ORM1 (Alpha-1-acid glycoprotein 1) in Homo sapiens (entries 1 to 218 of 436)

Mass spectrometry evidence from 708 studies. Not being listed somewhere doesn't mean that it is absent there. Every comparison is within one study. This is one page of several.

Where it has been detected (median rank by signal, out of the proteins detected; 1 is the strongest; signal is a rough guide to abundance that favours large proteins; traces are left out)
  bronchoalveolar lavage fluid (Homo sapiens with Severe acute respiratory syndrome coronavirus 2) [no. 6 of 720 (1 study)]
  kidney perfusate [no. 4 of 310 (1 study)]
  dermal interstitial fluid [no. 10 of 1300 (1 study)]
  amniotic fluid cells [no. 15 of 1800 (3 studies, 9 to 460)]
  olfactory mucosa [no. 24 of 3300 (1 study)]
  aqueous humor [no. 12 of 700 (7 studies, 3 to 19)]
  mural thrombus [no. 22 of 1700 (1 study)]
  metastatic pancreatic ductal adenocarcinoma tumor [no. 50 of 7000 (1 study)]
  urine [no. 17 of 730 (15 studies, middle half 10 to 26)]
  IVF culture medium [no. 6 of 88 (1 study)]
  follicular fluid [no. 17 of 590 (2 studies, 13 to 21)]
  blood plasma (Homo sapiens with Severe acute respiratory syndrome coronavirus 2) [no. 12 of 290 (1 study)]
  ovary [no. 35 of 2300 (1 study)]
  thoracic aorta [no. 61 of 6800 (1 study)]
  cerebrospinal fluid [no. 20 of 680 (34 studies, middle half 14 to 37)]
  feces [no. 20 of 610 (1 study)]
  intestine [no. 39 of 2200 (1 study)]
  liver metastasis [no. 71 of 7000 (1 study)]
  dental pulp [no. 25 of 870 (1 study)]
  aortic valve [no. 56 of 3800 (1 study)]
  blood [no. 31 of 950 (3 studies, 16 to 1800)]
  blood serum [no. 19 of 310 (36 studies, middle half 14 to 29)]
  seroma fluid [no. 16 of 210 (1 study)]
  gingival crevicular fluid [no. 33 of 880 (1 study)]
  blood plasma [no. 20 of 320 (79 studies, middle half 14 to 35)]
  lymph [no. 18 of 250 (1 study)]
  gingival crevicular fluid (Homo sapiens with microbial community) [no. 57 of 2500 (1 study)]
  surgical drain fluid [no. 49 of 1700 (1 study)]
  skull [no. 78 of 4200 (2 studies, 65 to 91)]
  lymph node perfusate [no. 47 of 1500 (1 study)]
  cerebrospinal fluid (Homo sapiens with Streptococcus pneumoniae) [no. 16 of 160 (1 study)]
  vitreous humor [no. 34 of 600 (4 studies, 18 to 46)]
  trigeminal ganglion [no. 70 of 2300 (1 study)]
  infrarenal aorta [no. 73 of 2300 (1 study)]
  vertebra [no. 120 of 5700 (1 study)]
  head and neck squamous cell carcinoma tumor [no. 150 of 9200 (1 study)]
  tumor interstitial fluid [no. 57 of 1400 (2 studies, 43 to 71)]
  mitral valve [no. 87 of 3000 (1 study)]
  ovarian tumor [no. 140 of 7300 (3 studies, 24 to 1100)]
  sonicate fluid [no. 70 of 1900 (2 studies, 24 to 120)]
  platelet-rich fibrin [no. 23 of 180 (1 study)]
  carotid artery [no. 60 of 1200 (2 studies, 25 to 96)]
  subcutaneous adipose tissue [no. 110 of 3900 (3 studies, 60 to 120)]
  pelvis [no. 130 of 5400 (1 study)]
  right ventricle myocardium [no. 93 of 2600 (1 study)]
  seminal plasma [no. 42 of 460 (2 studies, 18 to 65)]
  ocular surface [no. 83 of 1600 (1 study)]
  outer annulus fibrosus [no. 81 of 1500 (1 study)]
  pancreatic tumor [no. 150 of 5100 (4 studies, 120 to 840)]
  drain fluid [no. 83 of 1500 (1 study)]
  bronchoalveolar lavage fluid [no. 93 of 1800 (5 studies, 6 to 1100)]
  bile [no. 98 of 2000 (2 studies, 82 to 120)]
  wound fluid [no. 61 of 750 (1 study)]
  municipal wastewater influent (microbial community with Homo sapiens) [no. 210 of 9000 (1 study)]
  oral squamous cell carcinoma [no. 150 of 4600 (1 study)]
  tear fluid [no. 100 of 2100 (8 studies, middle half 74 to 210)]
  ECRF24 cells [no. 130 of 3300 (1 study)]
  skull bone marrow [no. 160 of 4300 (1 study)]
  left ventricle myocardium [no. 120 of 2700 (3 studies, 120 to 1300)]
  muscle-tendon tissue [no. 130 of 3000 (1 study)]
  paraganglioma [no. 150 of 3500 (1 study)]
  semen [no. 90 of 1300 (2 studies, 56 to 120)]
  synovial fluid [no. 45 of 310 (3 studies, 10 to 57)]
  abdominal aorta [no. 63 of 600 (1 study)]
  carotid atherosclerotic plaque [no. 140 of 3000 (2 studies, 110 to 180)]
  seminal vesicle [no. 110 of 1800 (1 study)]
  visceral adipose tissue [no. 120 of 2300 (3 studies, 61 to 1000)]
  skin [no. 130 of 2400 (14 studies, middle half 98 to 260)]
  vertebral bone marrow [no. 76 of 760 (1 study)]
  sputum [no. 87 of 960 (5 studies, 12 to 220)]
  exhaled breath condensate [no. 47 of 270 (1 study)]
  nasal secretions [no. 110 of 1400 (1 study)]
  cardiac microtissue [no. 170 of 3300 (1 study)]
  stratum corneum [no. 180 of 3500 (1 study)]
  breast [no. 150 of 2300 (6 studies, 18 to 650)]
  colon submucosa/wall [no. 170 of 3000 (1 study)]
  left atrium [no. 230 of 5300 (1 study)]
  thrombus [no. 140 of 1800 (2 studies, 92 to 180)]
  coronary artery [no. 100 of 880 (1 study)]
  skeletal muscle interstitial fluid [no. 70 of 380 (1 study)]
  cerebral thrombus [no. 83 of 530 (1 study)]
  myocardium [no. 200 of 2800 (1 study)]
  anus [no. 190 of 2600 (1 study)]
  vertebra bone marrow [no. 300 of 5400 (1 study)]
  glomeruli [no. 250 of 3800 (2 studies, 79 to 420)]
  appendix [no. 180 of 2000 (1 study)]
  breast milk [no. 89 of 460 (1 study)]
  synovial membrane [no. 350 of 7000 (1 study)]
  heart [no. 270 of 4200 (3 studies, 180 to 1900)]
  dental calculus [no. 29 of 46 (1 study)]
  meninges [no. 230 of 2800 (2 studies, 140 to 320)]
  right atrium [no. 310 of 5200 (2 studies, 250 to 380)]
  pelvis bone marrow [no. 320 of 5500 (1 study)]
  outer foreskin [no. 110 of 600 (1 study)]
  colorectal tumor [no. 280 of 4000 (5 studies, 180 to 1100)]
  lung adenocarcinoma [no. 310 of 4800 (2 studies, 180 to 440)]
  inner foreskin [no. 110 of 580 (1 study)]
  uterine fluid [no. 240 of 2400 (1 study)]
  blood neutrophils [no. 290 of 3500 (10 studies, middle half 170 to 340)]
  dermis [no. 240 of 2300 (3 studies, 210 to 390)]
  thyroid [no. 220 of 1900 (3 studies, 100 to 590)]
  cord blood plasma [no. 61 of 150 (1 study)]
  frontal cortex [no. 310 of 3700 (5 studies, 220 to 1900)]
  medulloblastoma [no. 450 of 7700 (2 studies, 210 to 690)]
  gingiva [no. 200 of 1400 (1 study)]
  kidney tubulointerstitium [no. 440 of 6800 (1 study)]
  kidney stone [no. 110 of 400 (1 study)]
  left ventricle [no. 390 of 5000 (3 studies, 280 to 400)]
  primary hepatocytes [no. 390 of 4900 (3 studies, 200 to 550)]
  prostate [no. 280 of 2500 (5 studies, 59 to 410)]
  neutrophils [no. 310 of 3100 (4 studies, 150 to 940)]
  saliva [no. 140 of 640 (14 studies, middle half 110 to 180)]
  exocrine pancreas [no. 470 of 6700 (1 study)]
  adrenal gland [no. 470 of 6300 (3 studies, 290 to 830)]
  heart left ventricle [no. 380 of 4000 (4 studies, 230 to 410)]
  ileum [no. 360 of 3500 (1 study)]
  jejunal mucosa [no. 500 of 6400 (1 study)]
  liver [no. 440 of 4700 (20 studies, middle half 320 to 880)]
  saliva (microbial community with Homo sapiens) [no. 220 of 1100 (1 study)]
  exhaled breath condensate (Homo sapiens with Mycobacterium tuberculosis) [no. 100 of 240 (1 study)]
  bile duct [no. 340 of 2800 (2 studies, 260 to 420)]
  peritoneum [no. 120 of 320 (1 study)]
  dental plaque (microbial community with Homo sapiens) [no. 330 of 2500 (1 study)]
  colon [no. 440 of 4300 (7 studies, 110 to 1100)]
  oocytes [no. 290 of 1900 (1 study)]
  lung tumor [no. 520 of 5700 (4 studies, 140 to 1500)]
  type 2 skeletal muscle fibers [no. 300 of 1900 (1 study)]
  vertebral bone [no. 140 of 360 (1 study)]
  interventricular septum [no. 530 of 5400 (1 study)]
  craniopharyngioma [no. 440 of 3600 (1 study)]
  uterosacral ligament [no. 210 of 870 (1 study)]
  articular cartilage superficial zone [no. 80 of 120 (1 study)]
  glioblastoma [no. 330 of 2000 (4 studies, 150 to 1100)]
  stool [no. 140 of 370 (1 study)]
  pancreatic islets [no. 530 of 5200 (2 studies, 180 to 890)]
  brainstem [no. 470 of 4000 (1 study)]
  inner annulus fibrosus [no. 230 of 970 (1 study)]
  kidney cortex [no. 510 of 4600 (2 studies, 390 to 640)]
  red blood cells [no. 170 of 480 (4 studies, 53 to 280)]
  cervix [no. 160 of 460 (1 study)]
  tonsil [no. 460 of 3600 (2 studies, 130 to 780)]
  sural nerve [no. 230 of 920 (1 study)]
  type 1 skeletal muscle fibers [no. 340 of 1900 (1 study)]
  placenta [no. 310 of 1600 (3 studies, 270 to 560)]
  medulloblastoma tumor [no. 720 of 8300 (1 study)]
  mammary gland [no. 240 of 950 (1 study)]
  skeletal muscle fibers [no. 380 of 2200 (7 studies, 92 to 500)]
  thyroid gland [no. 540 of 4100 (2 studies, 430 to 640)]
  lung [no. 490 of 3400 (9 studies, middle half 54 to 840)]
  metastatic tumor [no. 390 of 2100 (1 study)]
  leukocytes [no. 260 of 880 (1 study)]
  olfactory bulb [no. 480 of 3000 (2 studies, 390 to 570)]
  soleus muscle [no. 600 of 4700 (2 studies, 580 to 630)]
  hepatocyte spheroids [no. 520 of 3200 (3 studies, 130 to 1100)]
  nucleus pulposus [no. 270 of 830 (1 study)]
  hepatocytes [no. 580 of 3500 (7 studies, 220 to 900)]
  neural retina [no. 290 of 810 (1 study)]
  urinary bladder [no. 560 of 3100 (2 studies, 84 to 1000)]
  kidney [no. 540 of 2700 (10 studies, middle half 280 to 920)]
  ascending colon [no. 500 of 2300 (1 study)]
  lymph node [no. 490 of 2000 (1 study)]
  chorionic villi [no. 310 of 770 (1 study)]
  skeletal muscle [no. 520 of 2100 (16 studies, middle half 300 to 630)]
  OCI-AML2 cells [no. 820 of 5200 (2 studies, 660 to 990)]
  Burkitt lymphoma tumor [no. 790 of 4900 (1 study)]
  ovarian carcinoma [no. 760 of 4400 (1 study)]
  left atrial appendage [no. 540 of 2200 (1 study)]
  adrenal medulla [no. 580 of 2400 (1 study)]
  high-grade glioma [no. 700 of 3500 (2 studies, 460 to 930)]
  dorsolateral prefrontal cortex [no. 660 of 2800 (1 study)]
  pleura [no. 920 of 5500 (1 study)]
  temporal lobe [no. 760 of 3800 (1 study)]
  HepaRG cells [no. 590 of 2200 (3 studies, 570 to 720)]
  melanoma [no. 980 of 6100 (2 studies, 700 to 1300)]
  colorectal adenoma [no. 940 of 5200 (2 studies, 170 to 1700)]
  lymphoma cell lines [no. 1200 of 9100 (1 study)]
  femoral artery [no. 790 of 3600 (1 study)]
  buccal epithelial cells [no. 280 of 440 (1 study)]
  esophagus [no. 850 of 4000 (4 studies, 370 to 1200)]
  nasal mucosa [no. 670 of 2400 (2 studies, 240 to 1100)]
  inner limiting membrane [no. 360 of 670 (1 study)]
  glioblastoma tumor [no. 780 of 3100 (1 study)]
  epidermis [no. 700 of 2400 (2 studies, 500 to 910)]
  colon mucosa [no. 890 of 3700 (4 studies, 130 to 1900)]
  amnion [no. 670 of 2100 (1 study)]
  meningioma [no. 480 of 1100 (3 studies, 200 to 1100)]
  liver spheroids [no. 910 of 3700 (2 studies, 850 to 960)]
  cerebellum [no. 910 of 3700 (4 studies, 630 to 1500)]
  occipital artery [no. 970 of 4200 (1 study)]
  substantia nigra [no. 1100 of 4800 (3 studies, 630 to 3100)]
  induced regulatory T cells [no. 910 of 3500 (1 study)]
  brain [no. 1100 of 5100 (3 studies, 390 to 1400)]
  cerebellar cortex [no. 600 of 1500 (1 study)]
  glomerulus [no. 660 of 1800 (5 studies, 250 to 870)]
  proximal colon [no. 610 of 1600 (1 study)]
  fibroblastic foci [no. 820 of 2700 (1 study)]
  distal colon [no. 630 of 1600 (1 study)]
  breast tumor [no. 870 of 2900 (7 studies, 280 to 3300)]
  medulla oblongata [no. 880 of 2900 (1 study)]
  epiretinal membrane [no. 560 of 1200 (1 study)]
  parietal cortex [no. 1000 of 3700 (1 study)]
  hippocampus [no. 1100 of 4100 (3 studies, 880 to 1200)]
  anterior lens capsule [no. 1300 of 5500 (1 study)]
  white matter [no. 880 of 2600 (5 studies, 340 to 1500)]
  occipital cortex [no. 1100 of 3800 (1 study)]
  colon goblet cells [no. 1400 of 6800 (1 study)]
  premotor cortex [no. 1100 of 3700 (1 study)]
  esophageal epithelium [no. 940 of 2500 (1 study)]
  terminal ileum [no. 740 of 1500 (1 study)]
  cerebral cortex [no. 1400 of 5500 (5 studies, 900 to 2300)]
  mobilized peripheral blood CD34+ cells [no. 1800 of 8300 (1 study)]
  melanoma tumor [no. 1000 of 2700 (1 study)]
  platelets [no. 1100 of 3300 (4 studies, 160 to 2200)]
  upper respiratory tract swabs (Homo sapiens with Severe acute respiratory syndrome coronavirus 2) [no. 700 of 1200 (1 study)]
  pancreas [no. 1000 of 2600 (7 studies, 91 to 1400)]
  synovial fibroblasts [no. 970 of 2200 (1 study)]
  retina [no. 1300 of 4100 (2 studies, 1200 to 1500)]
  monocytes [no. 1100 of 3000 (1 study)]